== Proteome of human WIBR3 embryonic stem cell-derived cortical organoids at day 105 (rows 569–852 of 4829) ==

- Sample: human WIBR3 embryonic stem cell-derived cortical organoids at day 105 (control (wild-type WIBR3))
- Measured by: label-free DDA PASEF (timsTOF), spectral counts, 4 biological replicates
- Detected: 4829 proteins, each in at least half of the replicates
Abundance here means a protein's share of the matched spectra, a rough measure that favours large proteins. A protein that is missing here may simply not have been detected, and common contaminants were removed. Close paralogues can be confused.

gene,accession,protein name,abundance (ppm)
FARSB,Q9NSD9,Phenylalanine--tRNA ligase beta subunit,420
RPL7A,P62424,Large ribosomal subunit protein eL8,420
HSD17B10,Q99714,3-hydroxyacyl-CoA dehydrogenase type-2,420
PTPRF,P10586,Receptor-type tyrosine-protein phosphatase F,420
PC,P11498,"Pyruvate carboxylase, mitochondrial",410
FARP1,Q9Y4F1,"FERM, ARHGEF and pleckstrin domain-containing protein 1",410
COPG1,Q9Y678,Coatomer subunit gamma-1,410
ATP5PD,O75947,"ATP synthase peripheral stalk subunit d, mitochondrial",410
BZW2,Q9Y6E2,eIF5-mimic protein 1,410
APPL1,Q9UKG1,DCC-interacting protein 13-alpha,410
HDAC2,Q92769,Histone deacetylase 2,410
USP11,P51784,Ubiquitin carboxyl-terminal hydrolase 11,410
ACSL4,O60488,Long-chain-fatty-acid--CoA ligase 4,410
ARCN1,P48444,Coatomer subunit delta,410
CAPZB,P47756,F-actin-capping protein subunit beta,410
EIF2S3,P41091,Eukaryotic translation initiation factor 2 subunit 3,410
SYT1,P21579,Synaptotagmin-1,410
KRT18,P05783,"Keratin, type I cytoskeletal 18",410
PLXNA1,Q9UIW2,Plexin-A1,400
ATAT1,Q5SQI0,Alpha-tubulin N-acetyltransferase 1,400
DBNL,Q9UJU6,Drebrin-like protein,400
CYB5R3,P00387,NADH-cytochrome b5 reductase 3,400
CORO1C,Q9ULV4,Coronin-1C,400
SDHA,P31040,"Succinate dehydrogenase [ubiquinone] flavoprotein subunit, mitochondrial",400
AP2M1,Q96CW1,AP-2 complex subunit mu,400
AP3D1,O14617,AP-3 complex subunit delta-1,400
QARS1,P47897,Glutamine--tRNA ligase,400
NARS1,O43776,"Asparagine--tRNA ligase, cytoplasmic",400
PANK4,Q9NVE7,4'-phosphopantetheine phosphatase,400
NUDC,Q9Y266,Nuclear migration protein nudC,400
YWHAH,Q04917,14-3-3 protein eta,400
SLC25A6,P12236,ADP/ATP translocase 3,400
SCRIB,Q14160,Protein scribble homolog,400
PLCG1,P19174,"1-phosphatidylinositol 4,5-bisphosphate phosphodiesterase gamma-1",400
RBM12,Q9NTZ6,RNA-binding protein 12,400
CALU,O43852,Calumenin,400
POR,P16435,NADPH--cytochrome P450 reductase,400
SARS1,P49591,"Serine--tRNA ligase, cytoplasmic",400
NUP93,Q8N1F7,Nuclear pore complex protein Nup93,400
CRAT,P43155,Carnitine O-acetyltransferase,400
MDH1,P40925,"Malate dehydrogenase, cytoplasmic",400
COPS2,P61201,COP9 signalosome complex subunit 2,400
ERC1,Q8IUD2,ELKS/Rab6-interacting/CAST family member 1,400
MTOR,P42345,Serine/threonine-protein kinase mTOR,400
GLOD4,Q9HC38,Glyoxalase domain-containing protein 4,400
LAP3,P28838,Cytosol aminopeptidase,400
PCCB,P05166,"Propionyl-CoA carboxylase beta chain, mitochondrial",400
PDXK,O00764,Pyridoxal kinase,400
RAP1GDS1,P52306,Rap1 GTPase-GDP dissociation stimulator 1,400
APEH,P13798,Acylamino-acid-releasing enzyme,400
ARID1A,O14497,AT-rich interactive domain-containing protein 1A,400
PRPF6,O94906,Pre-mRNA-processing factor 6,400
UBAP2L,Q14157,Ubiquitin-associated protein 2-like,400
NOP56,O00567,Nucleolar protein 56,400
OXCT1,P55809,"Succinyl-CoA:3-ketoacid coenzyme A transferase 1, mitochondrial",400
RPS9,P46781,Small ribosomal subunit protein uS4,400
PFKP,Q01813,"ATP-dependent 6-phosphofructokinase, platelet type",400
PSMA3,P25788,Proteasome subunit alpha type-3,400
GSS,P48637,Glutathione synthetase,390
PGM2L1,Q6PCE3,"Glucose 1,6-bisphosphate synthase",390
RACK1,P63244,Small ribosomal subunit protein RACK1,390
PDHB,P11177,"Pyruvate dehydrogenase E1 component subunit beta, mitochondrial",390
RO60,P10155,RNA-binding protein RO60,390
HADH,Q16836,"Hydroxyacyl-coenzyme A dehydrogenase, mitochondrial",390
GART,P22102,Trifunctional purine biosynthetic protein adenosine-3,390
MTDH,Q86UE4,Protein LYRIC,390
SEPTIN2,Q15019,Septin-2,390
SRP54,P61011,Signal recognition particle subunit SRP54,390
ACAT1,P24752,"Acetyl-CoA acetyltransferase, mitochondrial",390
H1-0,P07305,Histone H1.0,390
LARP1,Q6PKG0,La-related protein 1,390
ANP32A,P39687,Acidic leucine-rich nuclear phosphoprotein 32 family member A,390
YBX1,P67809,Y-box-binding protein 1,390
DNM2,P50570,Dynamin-2,390
SRP72,O76094,Signal recognition particle subunit SRP72,390
RAB3GAP2,Q9H2M9,Rab3 GTPase-activating protein non-catalytic subunit,390
NME1,P15531,Nucleoside diphosphate kinase A,390
TMEM43,Q9BTV4,Transmembrane protein 43,390
EDC4,Q6P2E9,Enhancer of mRNA-decapping protein 4,390
TPPP3,Q9BW30,Tubulin polymerization-promoting protein family member 3,390
CUL2,Q13617,Cullin-2,390
EMC1,Q8N766,ER membrane protein complex subunit 1,390
CAB39,Q9Y376,Calcium-binding protein 39,390
ARHGAP35,Q9NRY4,Rho GTPase-activating protein 35,390
ACAT2,Q9BWD1,"Acetyl-CoA acetyltransferase, cytosolic",390
ACACA,Q13085,Acetyl-CoA carboxylase 1,390
OLA1,Q9NTK5,Obg-like ATPase 1,390
HTT,P42858,Huntingtin,390
SLC3A2,P08195,Amino acid transporter heavy chain SLC3A2,390
DLD,P09622,"Dihydrolipoyl dehydrogenase, mitochondrial",390
PSPC1,Q8WXF1,Paraspeckle component 1,390
ATL1,Q8WXF7,Atlastin-1,380
RPS18,P62269,Small ribosomal subunit protein uS13,380
PRPSAP2,O60256,Phosphoribosyl pyrophosphate synthase-associated protein 2,380
PRKCA,P17252,Protein kinase C alpha type,380
SBF1,O95248,Myotubularin-related protein 5,380
MAT2A,P31153,S-adenosylmethionine synthase isoform type-2,380
ELAVL2,Q12926,ELAV-like protein 2,380
MARCKS,P29966,Myristoylated alanine-rich C-kinase substrate,380
MMUT,P22033,"Methylmalonyl-CoA mutase, mitochondrial",380
PSMB5,P28074,Proteasome subunit beta type-5,380
RAB2A,P61019,Ras-related protein Rab-2A,380
GOLGA3,Q08378,Golgin subfamily A member 3,380
PFN1,P07737,Profilin-1,380
RABEP1,Q15276,Rab GTPase-binding effector protein 1,380
RCN2,Q14257,Reticulocalbin-2,380
PPA1,Q15181,Inorganic pyrophosphatase,380
ELAVL1,Q15717,ELAV-like protein 1,380
SACM1L,Q9NTJ5,Phosphatidylinositol-3-phosphatase SAC1,380
OSBP,P22059,Oxysterol-binding protein 1,380
GNAS,P63092,Guanine nucleotide-binding protein G(s) subunit alpha isoforms short,380
G6PD,P11413,Glucose-6-phosphate 1-dehydrogenase,380
AHCYL1,O43865,S-adenosylhomocysteine hydrolase-like protein 1,380
GPHN,Q9NQX3,Gephyrin,380
ACOX1,Q15067,Peroxisomal acyl-coenzyme A oxidase 1,380
FUS,P35637,RNA-binding protein FUS,380
ATP1A2,P50993,Sodium/potassium-transporting ATPase subunit alpha-2,380
GNB1,P62873,Guanine nucleotide-binding protein G(I)/G(S)/G(T) subunit beta-1,380
DNAJB11,Q9UBS4,DnaJ homolog subfamily B member 11,380
KARS1,Q15046,Lysine--tRNA ligase,380
CACYBP,Q9HB71,Calcyclin-binding protein,380
ANK3,Q12955,Ankyrin-3,380
H3C1,P68431,Histone H3.1,380
GAA,P10253,Lysosomal alpha-glucosidase,380
SEC24C,P53992,Protein transport protein Sec24C,380
RAB11B,Q15907,Ras-related protein Rab-11B,380
IRGQ,Q8WZA9,Immunity-related GTPase family Q protein,380
GGH,Q92820,Gamma-glutamyl hydrolase,380
PRKACA,P17612,cAMP-dependent protein kinase catalytic subunit alpha,380
MECP2,P51608,Methyl-CpG-binding protein 2,370
STAG2,Q8N3U4,Cohesin subunit SA-2,370
RTCB,Q9Y3I0,RNA-splicing ligase RtcB homolog,370
KDM1A,O60341,Lysine-specific histone demethylase 1A,370
SON,P18583,Protein SON,370
VAT1,Q99536,Synaptic vesicle membrane protein VAT-1 homolog,360
SAE1,Q9UBE0,SUMO-activating enzyme subunit 1,360
MAP4K4,O95819,Mitogen-activated protein kinase kinase kinase kinase 4,360
FNBP1L,Q5T0N5,Formin-binding protein 1-like,360
DDX42,Q86XP3,ATP-dependent RNA helicase DDX42,360
BAG6,P46379,Large proline-rich protein BAG6,360
UBTF,P17480,Nucleolar transcription factor 1,360
CUL5,Q93034,Cullin-5,360
APP,P05067,Amyloid-beta precursor protein,360
TPT1,P13693,Translationally-controlled tumor protein,360
PTGFRN,Q9P2B2,Prostaglandin F2 receptor negative regulator,360
RABGAP1,Q9Y3P9,Rab GTPase-activating protein 1,360
IGF2BP2,Q9Y6M1,Insulin-like growth factor 2 mRNA-binding protein 2,360
RPS6KA3,P51812,Ribosomal protein S6 kinase alpha-3,360
GPD2,P43304,"Glycerol-3-phosphate dehydrogenase, mitochondrial",360
ACAA2,P42765,"3-ketoacyl-CoA thiolase, mitochondrial",360
NUCB2,P80303,Nucleobindin-2,360
CUL1,Q13616,Cullin-1,360
NOMO3,P69849,BOS complex subunit NOMO3,360
SRSF1,Q07955,Serine/arginine-rich splicing factor 1,360
FARSA,Q9Y285,Phenylalanine--tRNA ligase alpha subunit,360
XPOT,O43592,Exportin-T,360
CAMK2D,Q13557,Calcium/calmodulin-dependent protein kinase type II subunit delta,360
ATXN10,Q9UBB4,Ataxin-10,360
GOLGB1,Q14789,Golgin subfamily B member 1,360
AP3B2,Q13367,AP-3 complex subunit beta-2,360
NEDD4L,Q96PU5,E3 ubiquitin-protein ligase NEDD4-like,360
NAA15,Q9BXJ9,"N-alpha-acetyltransferase 15, NatA auxiliary subunit",360
PPP5C,P53041,Serine/threonine-protein phosphatase 5,360
PDHA1,P08559,"Pyruvate dehydrogenase E1 component subunit alpha, somatic form, mitochondrial",360
ATP6V1E1,P36543,V-type proton ATPase subunit E 1,360
MCM5,P33992,DNA replication licensing factor MCM5,350
TTLL12,Q14166,Tubulin--tyrosine ligase-like protein 12,350
IGF2BP3,O00425,Insulin-like growth factor 2 mRNA-binding protein 3,350
GNAQ,P50148,Guanine nucleotide-binding protein G(q) subunit alpha,350
UQCRC2,P22695,"Cytochrome b-c1 complex subunit 2, mitochondrial",350
GSR,P00390,"Glutathione reductase, mitochondrial",350
ACOT7,O00154,Cytosolic acyl coenzyme A thioester hydrolase,350
WARS1,P23381,"Tryptophan--tRNA ligase, cytoplasmic",350
COPS3,Q9UNS2,COP9 signalosome complex subunit 3,350
OCRL,Q01968,Inositol polyphosphate 5-phosphatase OCRL,350
WNK1,Q9H4A3,Serine/threonine-protein kinase WNK1,350
CPT2,P23786,"Carnitine O-palmitoyltransferase 2, mitochondrial",350
SYNJ1,O43426,Synaptojanin-1,350
AP2A2,O94973,AP-2 complex subunit alpha-2,350
TFRC,P02786,Transferrin receptor protein 1,350
NOP58,Q9Y2X3,Nucleolar protein 58,350
HMGCS1,Q01581,"Hydroxymethylglutaryl-CoA synthase, cytoplasmic",350
PSMD5,Q16401,26S proteasome non-ATPase regulatory subunit 5,350
UBE2O,Q9C0C9,(E3-independent) E2 ubiquitin-conjugating enzyme,350
PSMA1,P25786,Proteasome subunit alpha type-1,350
AGO1,Q9UL18,Protein argonaute-1,350
SELENBP1,Q13228,Methanethiol oxidase,350
CDC37,Q16543,Hsp90 co-chaperone Cdc37,350
MAP7D1,Q3KQU3,MAP7 domain-containing protein 1,350
PDLIM5,Q96HC4,PDZ and LIM domain protein 5,350
RAB14,P61106,Ras-related protein Rab-14,350
MACROH2A1,O75367,Core histone macro-H2A.1,350
CRKL,P46109,Crk-like protein,350
AP1B1,Q10567,AP-1 complex subunit beta-1,350
HNRNPUL1,Q9BUJ2,Heterogeneous nuclear ribonucleoprotein U-like protein 1,350
RPS27A,P62979,Ubiquitin-ribosomal protein eS31 fusion protein,350
NAP1L1,P55209,Nucleosome assembly protein 1-like 1,350
SCFD1,Q8WVM8,Sec1 family domain-containing protein 1,350
BIN1,O00499,Myc box-dependent-interacting protein 1,350
AFG3L2,Q9Y4W6,Mitochondrial inner membrane m-AAA protease component AFG3L2,350
VAT1L,Q9HCJ6,Synaptic vesicle membrane protein VAT-1 homolog-like,350
ESYT1,Q9BSJ8,Extended synaptotagmin-1,350
RPS16,P62249,Small ribosomal subunit protein uS9,350
NUP133,Q8WUM0,Nuclear pore complex protein Nup133,350
NEO1,Q92859,Neogenin,350
RAB6B,Q9NRW1,Ras-related protein Rab-6B,350
RAN,P62826,GTP-binding nuclear protein Ran,350
PRPS1,P60891,Ribose-phosphate pyrophosphokinase 1,350
NUP98,P52948,Nuclear pore complex protein Nup98-Nup96,350
SCARB2,Q14108,Lysosome membrane protein 2,350
FMNL2,Q96PY5,Formin-like protein 2,340
VPS13C,Q709C8,Intermembrane lipid transfer protein VPS13C,340
MAN2B1,O00754,Lysosomal alpha-mannosidase,340
STAU1,O95793,Double-stranded RNA-binding protein Staufen homolog 1,340
CDH2,P19022,Cadherin-2,340
ADNP,Q9H2P0,Activity-dependent neuroprotector homeobox protein,340
SNCG,O76070,Gamma-synuclein,340
CACNA2D2,Q9NY47,Voltage-dependent calcium channel subunit alpha-2/delta-2,340
GFPT1,Q06210,Glutamine--fructose-6-phosphate aminotransferase [isomerizing] 1,340
PCBP1,Q15365,Poly(rC)-binding protein 1,340
ALDOC,P09972,Fructose-bisphosphate aldolase C,340
NLN,Q9BYT8,"Neurolysin, mitochondrial",340
ERP29,P30040,Endoplasmic reticulum resident protein 29,340
POLR2A,P24928,DNA-directed RNA polymerase II subunit RPB1,340
MAP1S,Q66K74,Microtubule-associated protein 1S,340
MARK3,P27448,MAP/microtubule affinity-regulating kinase 3,340
MTCL3,Q5TF21,Microtubule cross-linking factor 3,340
PUF60,Q9UHX1,Poly(U)-binding-splicing factor PUF60,340
SARM1,Q6SZW1,NAD(+) hydrolase SARM1,340
HSPA4L,O95757,Heat shock 70 kDa protein 4L,340
EEF1D,P29692,Elongation factor 1-delta,340
ZNF512,Q96ME7,Zinc finger protein 512,340
UQCRC1,P31930,"Cytochrome b-c1 complex subunit 1, mitochondrial",340
VAPB,O95292,Vesicle-associated membrane protein-associated protein B/C,340
UFL1,O94874,E3 UFM1-protein ligase 1,340
CBR1,P16152,Carbonyl reductase [NADPH] 1,340
RNPEP,Q9H4A4,Aminopeptidase B,340
GALK1,P51570,Galactokinase,340
AHSA1,O95433,Activator of 90 kDa heat shock protein ATPase homolog 1,340
YWHAB,P31946,14-3-3 protein beta/alpha,340
PRDX5,P30044,"Peroxiredoxin-5, mitochondrial",340
TOMM70,O94826,Mitochondrial import receptor subunit TOM70,340
RPA1,P27694,Replication protein A 70 kDa DNA-binding subunit,340
CLIP1,P30622,CAP-Gly domain-containing linker protein 1,340
AFDN,P55196,Afadin,340
SART1,O43290,U4/U6.U5 tri-snRNP-associated protein 1,340
MSH2,P43246,DNA mismatch repair protein Msh2,340
COPS5,Q92905,COP9 signalosome complex subunit 5,340
TMED10,P49755,Transmembrane emp24 domain-containing protein 10,340
COPG2,Q9UBF2,Coatomer subunit gamma-2,340
SUPT5H,O00267,Transcription elongation factor SPT5,330
CMPK1,P30085,UMP-CMP kinase,330
PPP3CA,Q08209,Protein phosphatase 3 catalytic subunit alpha,330
ASAH1,Q13510,Acid ceramidase,330
AKAP9,Q99996,A-kinase anchor protein 9,330
ELP1,O95163,Elongator complex protein 1,330
PBXIP1,Q96AQ6,Pre-B-cell leukemia transcription factor-interacting protein 1,330
NFASC,O94856,Neurofascin,330
EXOC3,O60645,Exocyst complex component 3,330
NADK2,Q4G0N4,"NAD kinase 2, mitochondrial",330
HMGB2,P26583,High mobility group protein B2,330
RPL10A,P62906,Large ribosomal subunit protein uL1,330
ARF3/ARF1,P61204,ADP-ribosylation factor 3,330
SF3A3,Q12874,Splicing factor 3A subunit 3,330
NIPSNAP1,Q9BPW8,Protein NipSnap homolog 1,330
ALYREF,Q86V81,THO complex subunit 4,330
NXN,Q6DKJ4,Nucleoredoxin,330
G3BP2,Q9UN86,Ras GTPase-activating protein-binding protein 2,330
PEBP1,P30086,Phosphatidylethanolamine-binding protein 1,330
PPP2R2A,P63151,Serine/threonine-protein phosphatase 2A 55 kDa regulatory subunit B alpha isoform,330
GYS1,P13807,"Glycogen [starch] synthase, muscle",320
AKR7A2,O43488,Aflatoxin B1 aldehyde reductase member 2,320
PIP4K2B,P78356,Phosphatidylinositol 5-phosphate 4-kinase type-2 beta,320
CTPS2,Q9NRF8,CTP synthase 2,320
NAE1,Q13564,NEDD8-activating enzyme E1 regulatory subunit,320
PSMD7,P51665,26S proteasome non-ATPase regulatory subunit 7,320
SH3PXD2B,A1X283,SH3 and PX domain-containing protein 2B,320
H2AX,P16104,Histone H2AX,320
OGT,O15294,UDP-N-acetylglucosamine--peptide N-acetylglucosaminyltransferase 110 kDa subunit,320
SYAP1,Q96A49,Synapse-associated protein 1,320
PDIA6,Q15084,Protein disulfide-isomerase A6,320
LMAN1,P49257,Protein ERGIC-53,320
ASPH,Q12797,Aspartyl/asparaginyl beta-hydroxylase,320
VPS26A,O75436,Vacuolar protein sorting-associated protein 26A,320